## MED28 Mediator of RNA polymerase II transcription subunit 28, Homo sapiens

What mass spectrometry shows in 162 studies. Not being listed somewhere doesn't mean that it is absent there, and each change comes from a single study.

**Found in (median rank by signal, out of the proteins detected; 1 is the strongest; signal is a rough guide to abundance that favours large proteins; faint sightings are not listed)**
- OCI-AML3 cells	rank 1500 of 4300 (1 study)
- double-positive cells	rank 1800 of 5800 (1 study)
- neurons	rank 1900 of 5800 (1 study)
- Ramos cells	rank 2500 of 6800 (1 study)
- cultured adipocytes	rank 2500 of 6000 (1 study)
- neutrophils	rank 2000 of 3800 (2 studies, 1300 to 2700)
- soleus muscle	rank 2500 of 5800 (1 study)
- NLF cells	rank 2000 of 3600 (1 study)
- colorectal cancer organoids	rank 2700 of 6400 (1 study)
- OV81.2 cells	rank 3000 of 7200 (1 study)
- OCI cells	rank 1800 of 2600 (1 study)
- blastocyst	rank 2700 of 5800 (1 study)
- HEK293T cells (Homo sapiens with Severe acute respiratory syndrome coronavirus 2)	rank 2600 of 5200 (1 study)
- Kasumi-1 cells	rank 2600 of 5200 (2 studies, 1300 to 3900)
- MDA-MB-231-LM2 cells	rank 2700 of 5600 (1 study)
- T47D cells	rank 2900 of 5600 (1 study)
- stem cell-derived cerebral organoids	rank 2900 of 5600 (1 study)
- lymphoma cell lines	rank 3700 of 9100 (1 study)
- germinal vesicle oocytes	rank 3000 of 6000 (1 study)
- AMO-1 cells	rank 2900 of 5300 (1 study)
- MEL202 R625G-DEG cells	rank 3600 of 7900 (1 study)
- SUM159PT cells	rank 3100 of 5600 (1 study)
- EBC-1 cells	rank 3400 of 7100 (1 study)
- AML cells	rank 3100 of 5700 (1 study)
- pancreatic cancer cells	rank 3300 of 6300 (1 study)
- JJN-3 cells	rank 3900 of 8400 (1 study)
- Jurkat cells	rank 3400 of 6300 (8 studies, middle half 2600 to 4100)
- OVCAR-3 cells	rank 4000 of 8700 (2 studies, 2500 to 5600)
- MOLT-4 cells	rank 3400 of 6100 (1 study)
- OV231 cells	rank 3700 of 7200 (1 study)
- SaOS-2 cells	rank 3200 of 5400 (2 studies, 2300 to 4200)
- cultured breast cell line	rank 3700 of 6900 (1 study)
- Panc 10.05 cells	rank 3300 of 5500 (1 study)
- HMy2.C1R cells	rank 3900 of 7700 (1 study)
- embryonic stem cells	rank 4100 of 8400 (2 studies, 3400 to 4800)
- lentoid bodies	rank 4200 of 8700 (1 study)
- U937 cells	rank 3900 of 7300 (1 study)
- iPSC-derived cardiomyocytes	rank 4200 of 8600 (2 studies, 3200 to 5200)
- GSC456 glioblastoma stem cells	rank 3800 of 7000 (1 study)
- HT-1080 cells	rank 4300 of 8900 (1 study)
- D283 Med cells	rank 4500 of 9600 (1 study)
- RKO cells	rank 3800 of 6700 (2 studies, 2500 to 5000)
- jejunal enteroids	rank 3800 of 6700 (1 study)
- 22Rv1 cells	rank 3700 of 6200 (2 studies, 3300 to 4000)
- SNU-C5 cells (Homo sapiens with Escherichia coli)	rank 4500 of 9100 (1 study)
- SNU-C5 cells	rank 4200 of 8000 (1 study)
- TIG-3 cells	rank 3800 of 6700 (1 study)
- peripheral blood mononuclear cells	rank 3800 of 6600 (1 study)
- NB4 cells	rank 3700 of 6000 (1 study)
- HEL cells	rank 3600 of 5500 (1 study)
- fibroblasts (Homo sapiens with Human betaherpesvirus 5)	rank 4000 of 6900 (1 study)
- U2OS cells	rank 4400 of 8300 (4 studies, 2900 to 6100)
- A2780 cells	rank 4200 of 7300 (1 study)
- THP-1 macrophages	rank 3600 of 5500 (2 studies, 3500 to 3800)
- K562 cells	rank 3900 of 6400 (8 studies, middle half 3400 to 4200)
- COR-L24 cells	rank 4500 of 8500 (1 study)
- neural progenitor cells	rank 4200 of 7300 (3 studies, 1100 to 4500)
- TEX cells	rank 4100 of 6800 (1 study)
- HL-60 cells	rank 3800 of 5700 (1 study)
- A375 cells	rank 4100 of 6800 (3 studies, 3600 to 4400)
- SK-BR-3 cells	rank 3800 of 5600 (1 study)
- iPSC-derived neural cells	rank 4600 of 8300 (1 study)
- NCI-H929 cells	rank 4700 of 8500 (1 study)
- induced pluripotent stem cells	rank 4800 of 8800 (4 studies, 3100 to 5700)
- THP-1 cells	rank 3900 of 5900 (1 study)
- iPSC-derived neuronal cells	rank 4500 of 7600 (1 study)
- PLB-985 cells	rank 4000 of 5900 (1 study)
- HEK293 cells	rank 4800 of 8600 (8 studies, middle half 3700 to 5100)
- MDA-MB-231 cells	rank 4300 of 7000 (8 studies, middle half 3700 to 4700)
- KG-1a cells	rank 4000 of 6000 (1 study)
- H460 cells	rank 4200 of 6500 (1 study)
- T-ALL cells	rank 4500 of 7500 (1 study)
- AC16 cells	rank 4200 of 6500 (2 studies, 4000 to 4400)
- HAP1 cells	rank 4300 of 6700 (4 studies, 3100 to 4900)
- ML-2 cells	rank 4000 of 5800 (1 study)
- BT-474 cells	rank 4600 of 7700 (2 studies, 3100 to 6200)
- LP-1 cells	rank 4800 of 8100 (1 study)
- N/TERT-1 keratinocytes	rank 4400 of 6900 (1 study)
- KG-1 cells	rank 4100 of 6000 (1 study)
- mammary xenograft tumor (Homo sapiens with Mus musculus)	rank 4800 of 8100 (1 study)
- RC-K8 cells	rank 4700 of 7800 (1 study)
- LM2 cells	rank 4600 of 7100 (1 study)
- HEK293T cells	rank 4600 of 7100 (6 studies, 1200 to 6000)
- gastric cancer cell lines	rank 4800 of 7500 (1 study)
- KYSE-270 cells	rank 5000 of 8300 (1 study)
- WM239A cells	rank 4700 of 7200 (1 study)
- HaCaT cells	rank 5200 of 9000 (2 studies, 5000 to 5500)
- fibroblasts	rank 4800 of 7600 (1 study)
- OCI-Ly1 cells	rank 4900 of 7900 (1 study)
- OVCAR-8 cells	rank 4600 of 6600 (1 study)
- MDA-MB-468 cells	rank 5100 of 8200 (2 studies, 3400 to 6800)
- induced neurons	rank 5000 of 7800 (2 studies, 4000 to 6100)
- NCI-H1568 cells	rank 4800 of 7200 (1 study)
- DLD-1 cells	rank 5500 of 9300 (2 studies, 4800 to 6200)
- MEG-01 cells	rank 4900 of 7400 (1 study)
- SH-SY5Y cells	rank 4800 of 7000 (5 studies, 1900 to 5300)
- PANC-1 cells	rank 5400 of 8600 (1 study)
- leukemic stem/progenitor cells	rank 5100 of 7800 (1 study)
- NALM-6 cells	rank 5300 of 8100 (1 study)
- colon organoids	rank 5100 of 7500 (1 study)
- embryoid bodies	rank 5800 of 9500 (1 study)
- HCT116 cells	rank 5400 of 8300 (5 studies, 4000 to 6600)
- Huh7 cells	rank 5900 of 9800 (3 studies, 5100 to 7000)
- LS180 cells	rank 6200 of 11000 (1 study)
- SU.86.86 cells	rank 5300 of 7900 (1 study)
- glioblastoma cells	rank 5600 of 8700 (2 studies, 4900 to 6300)
- MCF7 cells	rank 5400 of 8100 (2 studies, 5300 to 5500)
- OPM-2 cells	rank 5400 of 8100 (1 study)
- MM.1S cells	rank 5500 of 8300 (1 study)
- 1321N1 cells	rank 6300 of 11000 (1 study)
- SW1463 cells	rank 5600 of 8600 (1 study)
- HUVEC	rank 5400 of 7900 (2 studies, 4400 to 6500)
- Merkel cell carcinoma xenograft tumor (Homo sapiens with Mus musculus)	rank 6300 of 11000 (1 study)
- ARPE-19 cells	rank 5600 of 8300 (1 study)
- A549 cells	rank 5700 of 8700 (2 studies, 4900 to 6600)
- mobilized peripheral blood CD34+ cells	rank 5600 of 8300 (1 study)
- ovarian tumor	rank 6200 of 8900 (1 study)
- colorectal tumor	rank 6800 of 10000 (1 study)
- SK-MEL-28 cells	rank 7200 of 11000 (1 study)

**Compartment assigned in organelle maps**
- nucleus	U2OS cells, NCI-H727 cells, Flp-In 293 cells, HEK293 cells

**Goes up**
- human A673 Ewing sarcoma cells; 3D culture vs 2D adherent culture, control shGFP cells: 1.4x (n=3)
- human induced pluripotent stem cells 201B7 vs human dermal fibroblasts HDF1388 in culture; iPSC 201B7 vs parental dermal fibroblasts: quantified only in iPSC (n=3)
- human K029A melanoma cells; chronic BRAF-inhibitor resistant vs parental, both DMSO-treated: 1.5x (n=3)
- human KM-12 colorectal cancer cells; 100 nM CG-428 (2 h) vs DMSO: 1.6x (n=3)
- human PANC-1 pancreatic carcinoma cells; vvDD-IL2 vaccinia virus infection vs mock: 1.6x (n=4)
- human PaTu-8902 pancreatic cancer cells; 5 uM brequinar (7 days) vs DMSO: 1.4x (n=3)
- human pluripotent stem cells differentiating into cerebral organoids; 4 days vs 0 min of differentiation: 1.4x (n=4)
- human pluripotent stem cells differentiating into cerebral organoids; 8 days vs 0 min of differentiation: 1.3x (n=4)

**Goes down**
- patient-derived GNS166 glioma stem cells cultured as adherent neural stem cell cultures; 5 µM FRB44 vs untreated: 2.3x (n=4)
- patient-derived GNS166 glioma stem cells cultured as adherent neural stem cell cultures; 5 µM FRB56 vs untreated: 2.4x (n=4)
- human HEK293T cells; HBO1 overexpression vs empty vector: quantified only in vector control (n=3)
- human HepG2 hepatoma cells; acetaminophen vs DMSO vehicle: 2.1x (n=3)
- human Huh7.5 hepatoma cells transduced with lentivirus; Zika virus infection vs mock, in empty-vector control cells: 2.4x (n=4)
- proliferative early-passage human IMR90 lung fibroblasts; serum starvation (0.01% FBS, 1 day) vs complete medium: quantified only in untreated (n=3)
- day-12 induced neurons derived from human H9 embryonic stem cells; ATG12 knockout vs wild type: 1.5x (n=3)
- human iPSC-derived cardiomyocytes; day 60 vs day 5 of maturation, cTnC D65A mutant: 13x (n=3)
- human Ff-I01 iPSCs differentiated into hepatocyte-like cells in 2D culture; day 17 of differentiation vs day 0 iPSCs: 1.7x (n=2)
- human Ff-I01 iPSCs differentiated into hepatocyte-like cells in 2D culture; day 21 of differentiation vs day 0 iPSCs: 1.9x (n=3)
- human jejunal enteroids derived from adult stem cells; basal-out suspension culture vs Matrigel culture, both in differentiation medium for 6 days: quantified only in Matrigel enteroids (n=4)
- human MCF10A cells; TGF-β1 (10 days) vs untreated: 1.3x (n=2)
- human MDA-MB-231 breast cancer cells; palbociclib (7 days) vs DMSO, in serum-containing medium: 2x (n=2)
- human MDA-MB-231 breast cancer cells; palbociclib (7 days) vs DMSO, serum-free medium for the last 24 h: 1.7x (n=3)
- human OVCAR3 ovarian cancer cells; wheldone (1 µM, 24 h) vs DMSO: 1.5x (n=3)
- human pancreatic ductal adenocarcinoma cells; JWJ-01-306 (5 days) vs DMSO: 2.4x (n=3)
- pancreatic cells differentiated in vitro from human embryonic stem cell line HUES8; day 59 duct-like organoids vs day 13 pancreatic progenitors: 1.5x (n=3)
- human ReNcell neural stem cells differentiated into neurons; day 18 vs day 0 of neuronal induction, 2D culture: 1.5x (n=2)
- human WI-38 fibroblast cells; aging vs control: 2.2x

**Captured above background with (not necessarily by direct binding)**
- GFP-Trap pull-downs from human cells expressing GFP-RPB1; GFP-RPB1 pull-down vs blocked beads, UV-irradiated wild-type cells: 16x (n=4)
- tandem affinity pull-downs from nuclear extracts of human Flp-In T-REx 293 cells; STREP-HA-DUX4 pull-down vs parental cell control pull-down: quantified only in DUX4 bait (n=2)
- BioID streptavidin pull-downs of BirA*-GR from human Flp-In T-REx 293 cells vs streptavidin pull-downs of BirA* control from human Flp-In T-REx 293 cells; BirA*-GR pull-down vs BirA* alone, both with dexamethasone: quantified only in GR Dex (n=2)
- APEX proximity-labelling streptavidin pull-downs from human HEK293 cells expressing mu-opioid receptor; EYA4-APEX vs cytosolic APEX: 42x (n=3)
- anti-HA pull-downs of the chromatin fraction from human U2OS SPT6-AID cells; HA-RPB3 pull-down vs untagged control pull-down: quantified only in HA-RPB3 control (n=3)

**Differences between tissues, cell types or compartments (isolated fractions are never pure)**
- Homo sapiens CD4+ T cells; nucleus vs cytosol, resting cells: 1.7x higher (n=3)
- Homo sapiens; hSYN1::dTomato+ neurons vs SOX2::EGFP+ progenitors at day 40: 1.8x lower (n=3)